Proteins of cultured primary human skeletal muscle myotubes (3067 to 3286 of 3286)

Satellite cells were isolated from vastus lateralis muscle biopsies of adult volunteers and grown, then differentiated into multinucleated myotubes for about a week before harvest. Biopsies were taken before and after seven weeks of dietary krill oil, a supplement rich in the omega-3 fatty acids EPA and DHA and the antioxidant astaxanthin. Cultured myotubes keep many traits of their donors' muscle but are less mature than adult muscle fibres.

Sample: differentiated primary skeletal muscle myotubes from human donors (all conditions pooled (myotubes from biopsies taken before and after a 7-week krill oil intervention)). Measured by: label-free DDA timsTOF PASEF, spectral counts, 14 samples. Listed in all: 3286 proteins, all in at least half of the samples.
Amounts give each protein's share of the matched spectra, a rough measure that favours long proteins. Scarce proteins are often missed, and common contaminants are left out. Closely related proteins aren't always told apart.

* RTN2 [O75298] [40 ppm, detected in 7 of 14]
* CLU [P10909] [40 ppm, detected in 7 of 14]
* PCDHGC3 [Q9UN70] [40 ppm, detected in 9 of 14]
* ASPSCR1 [Q9BZE9] [40 ppm, detected in 9 of 14]
* SCO1 [O75880] [40 ppm, detected in 9 of 14]
* MEA1 [Q16626] [40 ppm, detected in 8 of 14]
* DOCK11 [Q5JSL3] [40 ppm, detected in 9 of 14]
* FN3K [Q9H479] [39 ppm, detected in 9 of 14]
* RAB24 [Q969Q5] [39 ppm, detected in 8 of 14]
* NUB1 [Q9Y5A7] [39 ppm, detected in 8 of 14]
* MSMO1 [Q15800] [39 ppm, detected in 8 of 14]
* EXT2 [Q93063] [39 ppm, detected in 9 of 14]
* MSRB2 [Q9Y3D2] [39 ppm, detected in 8 of 14]
* PDCD11 [Q14690] [39 ppm, detected in 8 of 14]
* UBE2R2 [Q712K3] [39 ppm, detected in 9 of 14]
* HGSNAT [Q68CP4] [39 ppm, detected in 9 of 14]
* RNMT [O43148] [39 ppm, detected in 8 of 14]
* RBM39 [Q14498] [39 ppm, detected in 7 of 14]
* WDR37 [Q9Y2I8] [39 ppm, detected in 8 of 14]
* DIDO1 [Q9BTC0] [39 ppm, detected in 9 of 14]
* TIMM8B [Q9Y5J9] [39 ppm, detected in 9 of 14]
* ATM [Q13315] [39 ppm, detected in 8 of 14]
* AAMP [Q13685] [38 ppm, detected in 9 of 14]
* IPO8 [O15397] [38 ppm, detected in 9 of 14]
* PYGM [P11217] [38 ppm, detected in 8 of 14]
* NLRX1 [Q86UT6] [38 ppm, detected in 7 of 14]
* POGLUT2 [Q6UW63] [38 ppm, detected in 8 of 14]
* STAT5A [P42229] [38 ppm, detected in 8 of 14]
* LRRC32 [Q14392] [38 ppm, detected in 8 of 14]
* FILIP1L [Q4L180] [38 ppm, detected in 8 of 14]
* ZDHHC5 [Q9C0B5] [37 ppm, detected in 8 of 14]
* ARRB1 [P49407] [37 ppm, detected in 8 of 14]
* IGSF8 [Q969P0] [37 ppm, detected in 8 of 14]
* RANBP6 [O60518] [37 ppm, detected in 8 of 14]
* PPIH [O43447] [37 ppm, detected in 8 of 14]
* HEATR1 [Q9H583] [37 ppm, detected in 8 of 14]
* PTGR2 [Q8N8N7] [37 ppm, detected in 8 of 14]
* FER [P16591] [37 ppm, detected in 8 of 14]
* SYVN1 [Q86TM6] [37 ppm, detected in 8 of 14]
* EMC8 [O43402] [37 ppm, detected in 8 of 14]
* BOP1 [Q14137] [37 ppm, detected in 8 of 14]
* MTREX [P42285] [37 ppm, detected in 8 of 14]
* GSPT2 [Q8IYD1] [37 ppm, detected in 8 of 14]
* HTRA1 [Q92743] [36 ppm, detected in 8 of 14]
* DTX3L [Q8TDB6] [36 ppm, detected in 8 of 14]
* JAM3 [Q9BX67] [36 ppm, detected in 8 of 14]
* PTPRK [Q15262] [36 ppm, detected in 8 of 14]
* PXK [Q7Z7A4] [36 ppm, detected in 7 of 14]
* AACS [Q86V21] [36 ppm, detected in 8 of 14]
* TNFAIP8L3 [Q5GJ75] [36 ppm, detected in 8 of 14]
* SRRT [Q9BXP5] [36 ppm, detected in 7 of 14]
* RBM34 [P42696] [36 ppm, detected in 8 of 14]
* CCDC80 [Q76M96] [36 ppm, detected in 8 of 14]
* CD248 [Q9HCU0] [36 ppm, detected in 8 of 14]
* UCHL5 [Q9Y5K5] [36 ppm, detected in 8 of 14]
* SLC7A5 [Q01650] [36 ppm, detected in 7 of 14]
* NDC1 [Q9BTX1] [36 ppm, detected in 7 of 14]
* CORO2B [Q9UQ03] [36 ppm, detected in 8 of 14]
* CTNNBL1 [Q8WYA6] [36 ppm, detected in 7 of 14]
* DOCK1 [Q14185] [36 ppm, detected in 7 of 14]
* SMCHD1 [A6NHR9] [36 ppm, detected in 8 of 14]
* ZNF638 [Q14966] [36 ppm, detected in 7 of 14]
* NGLY1 [Q96IV0] [35 ppm, detected in 8 of 14]
* RIMOC1 [A6NDU8] [35 ppm, detected in 8 of 14]
* FMR1 [Q06787] [35 ppm, detected in 8 of 14]
* VPS50 [Q96JG6] [35 ppm, detected in 8 of 14]
* OXSM [Q9NWU1] [35 ppm, detected in 8 of 14]
* MTR [Q99707] [35 ppm, detected in 8 of 14]
* WDR48 [Q8TAF3] [35 ppm, detected in 8 of 14]
* HINT3 [Q9NQE9] [35 ppm, detected in 8 of 14]
* CTPS2 [Q9NRF8] [35 ppm, detected in 8 of 14]
* WNK1 [Q9H4A3] [35 ppm, detected in 7 of 14]
* LAPTM4A [Q15012] [35 ppm, detected in 8 of 14]
* SPRYD7 [Q5W111] [35 ppm, detected in 8 of 14]
* CD9 [P21926] [35 ppm, detected in 8 of 14]
* ANAPC7 [Q9UJX3] [35 ppm, detected in 8 of 14]
* SMG8 [Q8ND04] [35 ppm, detected in 8 of 14]
* WDR12 [Q9GZL7] [34 ppm, detected in 8 of 14]
* UBAC2 [Q8NBM4] [34 ppm, detected in 8 of 14]
* CAPN5 [O15484] [34 ppm, detected in 7 of 14]
* TMEM87A [Q8NBN3] [34 ppm, detected in 8 of 14]
* BRI3BP [Q8WY22] [34 ppm, detected in 8 of 14]
* GTF2E1 [P29083] [34 ppm, detected in 8 of 14]
* LOXL2 [Q9Y4K0] [34 ppm, detected in 7 of 14]
* TCOF1 [Q13428] [34 ppm, detected in 8 of 14]
* GRWD1 [Q9BQ67] [34 ppm, detected in 7 of 14]
* ANTXR1 [Q9H6X2] [34 ppm, detected in 8 of 14]
* AFDN [P55196] [34 ppm, detected in 8 of 14]
* GAK [O14976] [34 ppm, detected in 8 of 14]
* CLTB [P09497] [34 ppm, detected in 8 of 14]
* UBTF [P17480] [34 ppm, detected in 8 of 14]
* TUBGCP3 [Q96CW5] [34 ppm, detected in 8 of 14]
* CBFB [Q13951] [34 ppm, detected in 8 of 14]
* STK38L [Q9Y2H1] [34 ppm, detected in 8 of 14]
* BCLAF1 [Q9NYF8] [33 ppm, detected in 8 of 14]
* PRPF40A [O75400] [33 ppm, detected in 8 of 14]
* SLC30A9 [Q6PML9] [33 ppm, detected in 8 of 14]
* NHLRC2 [Q8NBF2] [33 ppm, detected in 7 of 14]
* XPO4 [Q9C0E2] [33 ppm, detected in 8 of 14]
* CYP2U1 [Q7Z449] [33 ppm, detected in 8 of 14]
* ELMOD2 [Q8IZ81] [33 ppm, detected in 8 of 14]
* TM9SF2 [Q99805] [33 ppm, detected in 8 of 14]
* RBM26 [Q5T8P6] [33 ppm, detected in 8 of 14]
* TRMT61A [Q96FX7] [33 ppm, detected in 8 of 14]
* CCDC25 [Q86WR0] [33 ppm, detected in 8 of 14]
* NDE1 [Q9NXR1] [33 ppm, detected in 8 of 14]
* ALAD [P13716] [33 ppm, detected in 8 of 14]
* WASL [O00401] [33 ppm, detected in 8 of 14]
* METTL13 [Q8N6R0] [32 ppm, detected in 8 of 14]
* SVEP1 [Q4LDE5] [32 ppm, detected in 7 of 14]
* ARFGEF1 [Q9Y6D6] [32 ppm, detected in 8 of 14]
* ADGRL2 [O95490] [32 ppm, detected in 7 of 14]
* QTRT1 [Q9BXR0] [32 ppm, detected in 8 of 14]
* ISG15 [P05161] [32 ppm, detected in 7 of 14]
* P3H2 [Q8IVL5] [32 ppm, detected in 7 of 14]
* PTPRA [P18433] [32 ppm, detected in 7 of 14]
* CCDC90B [Q9GZT6] [32 ppm, detected in 8 of 14]
* WDR5 [P61964] [32 ppm, detected in 7 of 14]
* CDK5 [Q00535] [32 ppm, detected in 8 of 14]
* RCC1L [Q96I51] [32 ppm, detected in 8 of 14]
* ERMP1 [Q7Z2K6] [32 ppm, detected in 7 of 14]
* ENDOG [Q14249] [31 ppm, detected in 7 of 14]
* COMMD10 [Q9Y6G5] [31 ppm, detected in 8 of 14]
* RAD23A [P54725] [31 ppm, detected in 7 of 14]
* STK26 [Q9P289] [31 ppm, detected in 7 of 14]
* TFB2M [Q9H5Q4] [31 ppm, detected in 8 of 14]
* ZNF598 [Q86UK7] [31 ppm, detected in 7 of 14]
* ADAMTS1 [Q9UHI8] [31 ppm, detected in 7 of 14]
* CSTF3 [Q12996] [31 ppm, detected in 7 of 14]
* VPS53 [Q5VIR6] [31 ppm, detected in 7 of 14]
* FLAD1 [Q8NFF5] [31 ppm, detected in 7 of 14]
* GCLC [P48506] [30 ppm, detected in 7 of 14]
* MRPS26 [Q9BYN8] [30 ppm, detected in 7 of 14]
* OSBPL3 [Q9H4L5] [30 ppm, detected in 7 of 14]
* SCAF4 [O95104] [30 ppm, detected in 7 of 14]
* TBC1D10B [Q4KMP7] [30 ppm, detected in 7 of 14]
* MYL1 [P05976] [30 ppm, detected in 7 of 14]
* RPL22L1 [Q6P5R6] [30 ppm, detected in 7 of 14]
* TRPM4 [Q8TD43] [29 ppm, detected in 7 of 14]
* BACC1 [Q8IXM2] [29 ppm, detected in 7 of 14]
* PLIN4 [Q96Q06] [29 ppm, detected in 7 of 14]
* AP5Z1 [O43299] [29 ppm, detected in 7 of 14]
* NOP9 [Q86U38] [29 ppm, detected in 7 of 14]
* FBXL8 [Q96CD0] [29 ppm, detected in 7 of 14]
* COMMD1 [Q8N668] [29 ppm, detected in 7 of 14]
* NDUFB11 [Q9NX14] [29 ppm, detected in 7 of 14]
* SRGAP1 [Q7Z6B7] [29 ppm, detected in 7 of 14]
* CIAPIN1 [Q6FI81] [29 ppm, detected in 7 of 14]
* RBM25 [P49756] [29 ppm, detected in 7 of 14]
* SMS [P52788] [29 ppm, detected in 7 of 14]
* THOC2 [Q8NI27] [29 ppm, detected in 7 of 14]
* TBC1D20 [Q96BZ9] [28 ppm, detected in 7 of 14]
* RANBP9 [Q96S59] [28 ppm, detected in 7 of 14]
* GALE [Q14376] [28 ppm, detected in 7 of 14]
* NELFE [P18615] [28 ppm, detected in 7 of 14]
* UQCRB [P14927] [28 ppm, detected in 7 of 14]
* CDC27 [P30260] [28 ppm, detected in 7 of 14]
* TMEM237 [Q96Q45] [28 ppm, detected in 7 of 14]
* LIPA [P38571] [28 ppm, detected in 7 of 14]
* THOC6 [Q86W42] [28 ppm, detected in 7 of 14]
* PATL1 [Q86TB9] [28 ppm, detected in 7 of 14]
* SEC11A [P67812] [28 ppm, detected in 7 of 14]
* TRMT11 [Q7Z4G4] [28 ppm, detected in 7 of 14]
* DR1 [Q01658] [28 ppm, detected in 7 of 14]
* CASP7 [P55210] [28 ppm, detected in 7 of 14]
* SENP8 [Q96LD8] [28 ppm, detected in 7 of 14]
* GSTT1 [P30711] [28 ppm, detected in 7 of 14]
* MPDZ [O75970] [28 ppm, detected in 7 of 14]
* SLC44A2 [Q8IWA5] [28 ppm, detected in 7 of 14]
* RUFY1 [Q96T51] [27 ppm, detected in 7 of 14]
* TBCC [Q15814] [27 ppm, detected in 7 of 14]
* HACL1 [Q9UJ83] [27 ppm, detected in 7 of 14]
* USP48 [Q86UV5] [27 ppm, detected in 7 of 14]
* XRCC4 [Q13426] [27 ppm, detected in 7 of 14]
* LSM14B [Q9BX40] [27 ppm, detected in 7 of 14]
* MCM6 [Q14566] [27 ppm, detected in 7 of 14]
* MRPL20 [Q9BYC9] [27 ppm, detected in 7 of 14]
* AGO3 [Q9H9G7] [27 ppm, detected in 7 of 14]
* SERPINF1 [P36955] [27 ppm, detected in 7 of 14]
* GRAMD2B [Q96HH9] [27 ppm, detected in 7 of 14]
* MTFR1L [Q9H019] [27 ppm, detected in 7 of 14]
* CES2 [O00748] [27 ppm, detected in 7 of 14]
* CTTNBP2NL [Q9P2B4] [27 ppm, detected in 7 of 14]
* RBPMS [Q93062] [27 ppm, detected in 7 of 14]
* PKIG [Q9Y2B9] [27 ppm, detected in 7 of 14]
* ATG5 [Q9H1Y0] [26 ppm, detected in 7 of 14]
* RRP9 [O43818] [26 ppm, detected in 7 of 14]
* DHX57 [Q6P158] [26 ppm, detected in 7 of 14]
* SAMD4B [Q5PRF9] [26 ppm, detected in 7 of 14]
* CDH2 [P19022] [26 ppm, detected in 7 of 14]
* IGFBP4 [P22692] [26 ppm, detected in 7 of 14]
* PRCC [Q92733] [26 ppm, detected in 7 of 14]
* NIPSNAP2 [O75323] [26 ppm, detected in 7 of 14]
* ANXA3 [P12429] [26 ppm, detected in 7 of 14]
* CC2D1A [Q6P1N0] [26 ppm, detected in 7 of 14]
* EXOSC1 [Q9Y3B2] [26 ppm, detected in 7 of 14]
* NT5DC2 [Q9H857] [26 ppm, detected in 7 of 14]
* ASAP1 [Q9ULH1] [26 ppm, detected in 7 of 14]
* PUS1 [Q9Y606] [25 ppm, detected in 7 of 14]
* RNF214 [Q8ND24] [25 ppm, detected in 7 of 14]
* DNAJC5 [Q9H3Z4] [25 ppm, detected in 7 of 14]
* NID1 [P14543] [25 ppm, detected in 7 of 14]
* OSBPL2 [Q9H1P3] [25 ppm, detected in 7 of 14]
* USP8 [P40818] [25 ppm, detected in 7 of 14]
* FUT8 [Q9BYC5] [25 ppm, detected in 7 of 14]
* PPM1B [O75688] [25 ppm, detected in 7 of 14]
* MFN1 [Q8IWA4] [25 ppm, detected in 7 of 14]
* ARHGAP12 [Q8IWW6] [25 ppm, detected in 7 of 14]
* GRK5 [P34947] [25 ppm, detected in 7 of 14]
* LARS2 [Q15031] [25 ppm, detected in 7 of 14]
* ARMH3 [Q5T2E6] [25 ppm, detected in 7 of 14]
* OPLAH [O14841] [25 ppm, detected in 7 of 14]
* PGS1 [Q32NB8] [24 ppm, detected in 7 of 14]
* MTPAP [Q9NVV4] [24 ppm, detected in 7 of 14]
* GLMN [Q92990] [24 ppm, detected in 7 of 14]
* MRPS6 [P82932] [24 ppm, detected in 7 of 14]
* DOLK [Q9UPQ8] [24 ppm, detected in 7 of 14]
* PCYT1A [P49585] [24 ppm, detected in 7 of 14]
* LIN7C [Q9NUP9] [24 ppm, detected in 7 of 14]
* UBE2L6 [O14933] [24 ppm, detected in 7 of 14]